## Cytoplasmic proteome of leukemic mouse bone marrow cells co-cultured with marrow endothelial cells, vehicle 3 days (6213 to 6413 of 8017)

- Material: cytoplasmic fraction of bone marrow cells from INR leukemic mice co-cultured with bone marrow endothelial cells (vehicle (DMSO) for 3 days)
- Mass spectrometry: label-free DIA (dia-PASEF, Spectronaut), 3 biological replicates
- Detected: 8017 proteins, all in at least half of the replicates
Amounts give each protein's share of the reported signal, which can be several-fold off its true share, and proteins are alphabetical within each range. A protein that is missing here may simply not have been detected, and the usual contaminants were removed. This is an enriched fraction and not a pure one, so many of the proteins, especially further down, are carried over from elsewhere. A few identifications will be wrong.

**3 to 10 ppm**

- Aaas
- Abca7
- Abraxas1
- Ace
- Acsf3
- Adat1
- Aff1
- Agpat4
- Ahctf1
- Ankrd54
- Ankrd9
- Armcx2
- Arsk
- Asb1
- Aste1
- Atm
- Atp11c
- Atp13a1
- B9d2
- Bbs4
- Bcap29
- Bhlha15
- Bmal1
- Brf1
- Btd
- Btg3
- Camsap2
- Ccdc86
- Ccdc88c
- Ccnyl1
- Cd14
- Cd200
- Cdc42bpa
- Cds2
- Cenpo
- Cenpp
- Cers5
- Chn1
- Chn2
- Cib1
- Cir1
- Col25a1
- Csf1r
- Cybb
- Daam1
- Dcaf12
- Dcaf17
- Ddb2
- Derpc
- Disp2
- Dnajc5
- Dpm1
- Drc7
- E2f2
- E2f8
- Ebna1bp2
- Elmod2
- Emilin2
- Endov
- Exo5
- Fam110a
- Fancf
- Fbxl17
- Fbxo46
- Fbxo9
- Fchsd1
- Flt1
- Foxj3
- Gas7
- Gcdh
- Gde1
- Glipr1
- Gpatch2
- Gpbp1l1
- Gpc1
- Gramd4
- Grk3
- Grn
- Hira
- Hsbp1
- Hyal2
- Iap
- Igtp
- Il1rap
- Incenp
- Irf2
- Itpr3
- Jmjd8
- Junb
- Kansl3
- Kiaa0513
- Kif20a
- Klhl26
- Lama5
- Lig4
- Lin54
- Lins1
- Lmo4
- Lonp2
- Lrrc45
- Lrrk2
- Lyve1
- Maf1
- Mafg
- Mapk11
- Mbd2
- Mbtd1
- Mccc2
- Mettl9
- Mical2
- Micall1
- Midn
- Mier2
- Mllt10
- Mocs1
- Mrnip
- Mrpl28
- Mrpl38
- Mrpl4
- Mrpl55
- Mrps2
- Mrps30
- Naa11
- Nav1
- Ndufb8
- Nipsnap1
- Nol12
- Nol3
- Nudt15
- Orc2
- Oxsm
- P33monox
- Palb2
- Per1
- Pgs1
- Phf11
- Phf14
- Phf21a
- Pigk
- Plekhb2
- Poll
- Ppp1r37
- Prr12
- Ptcd3
- Ptpn22
- Ptrh1
- Q91WE4, UPF0729 protein C18orf32 homolog
- Reep3
- Rgcc
- Rnf166
- Rpgr
- Rps6kc1
- Rrad
- Rras2
- S100pbp
- Saraf
- Scara5
- Sema4d
- Septin8
- Sfi1
- Sik2
- Sinhcaf
- Sirt6
- Sla2
- Slc16a10
- Slc25a13
- Smtn
- Snx33
- Sptlc1
- St3gal1
- Stil
- Stx11
- Stx18
- Sun2
- Tbl2
- Tcf12
- Ticrr
- Tmed3
- Tmem179b
- Tpcn1
- Tpgs1
- Trpc2
- Ttc3
- Tvp23b
- Ube3b
- Ubl3
- Ubn2
- Utp23
- Vma12
- Vmp1
- Xaf1
- Xrcc3
- Yeats2
- Yme1l1
- Zc3h8
- Zcchc24
- Zdhhc3
- Zfpm1
- Znf800
- Zranb3
- Zswim1